== Organic solute transporter subunit beta (Slc51b) in Mus musculus ==

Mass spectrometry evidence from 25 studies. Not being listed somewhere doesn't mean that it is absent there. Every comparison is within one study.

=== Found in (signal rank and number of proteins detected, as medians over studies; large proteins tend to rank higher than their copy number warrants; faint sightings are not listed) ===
- small intestine	#390 of 5200 (1 study)
- intestinal villus	#180 of 1000 (1 study)
- intestinal smooth muscle	#320 of 960 (1 study)
- kidney tubules	#1300 of 6100 (2 studies, 1100 to 1600)
- small intestine epithelium	#1200 of 4200 (2 studies, 340 to 2100)
- ileum	#1500 of 6100 (1 study)
- intestine	#1800 of 7800 (2 studies, 1700 to 1800)
- intestinal epithelial cells	#2000 of 7300 (1 study)
- jejunum	#2900 of 6700 (2 studies, 800 to 4900)
- kidney	#2900 of 6200 (10 studies, middle half 2700 to 3200)
- cecum	#2700 of 4200 (1 study)
- colon epithelial cells	#3400 of 5800 (2 studies, 3000 to 3700)
- colon epithelium (Mus musculus with Citrobacter rodentium)	#3900 of 6300 (1 study)
- large intestine	#4300 of 7300 (1 study)

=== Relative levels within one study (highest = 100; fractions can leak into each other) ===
- intestinal villus 100, intestinal smooth muscle 73, intestinal crypt (Paneth cell-enriched) 7
- kidney 100, liver 16, brain 11
- small intestine 100, kidney 72, large intestine 15

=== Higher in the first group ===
- EpCAM+ colonic epithelial cells sorted from distal colon of C57BL/6 mice | wild-type C. rodentium-attached cells (6 dpi) vs uninfected | 8.3-fold (n=3)
- EpCAM+ colonic epithelial cells sorted from distal colon of C57BL/6 mice | CRM12 C. rodentium-attached cells (6 dpi) vs uninfected | 5.7-fold (n=3)
- intestinal epithelial cells isolated from the colon of mice | wild-type Citrobacter rodentium infection vs uninfected | 3.6-fold (n=2)
- intestinal epithelial cells isolated from the colon of mice | infection with Citrobacter rodentium lacking Map and EspF vs uninfected | 2.9-fold (n=2)
- kidney of C57BL/6J mice | 4 weeks vs 1 week of age | quantified only in 4 weeks (n=10)

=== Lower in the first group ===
- kidney of male mice | ischemia-reperfusion injury vs sham, both on control diet | 1.7-fold (n=3)

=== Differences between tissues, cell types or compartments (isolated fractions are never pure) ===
- laser-capture microdissected regions of mouse small intestine | crypt region (Paneth cell-enriched) vs villi | 14-fold lower (n=3)
- laser-capture microdissected regions of mouse small intestine | crypt region (Paneth cell-enriched) vs smooth muscle | 9.6-fold lower (n=3)
- Mus musculus | kidney vs brain | 9.3-fold higher (n=2)
- Mus musculus | Lgr5-high cells vs Lgr5-low cells | 3.1-fold lower (n=12)
- Mus musculus | epithelial cell-enriched fraction vs whole jejunum tissue | 2.2-fold higher (n=9)